**Rattus norvegicus Ig-like domain-containing protein (AABR07034736.1)**

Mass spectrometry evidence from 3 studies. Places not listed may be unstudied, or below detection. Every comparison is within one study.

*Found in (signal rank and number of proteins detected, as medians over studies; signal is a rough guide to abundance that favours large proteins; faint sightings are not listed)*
* periodontal ligament [no. 56 of 600 (1 study)]
* urine [no. 240 of 1900 (1 study)]
* cerebrospinal fluid [no. 330 of 480 (1 study)]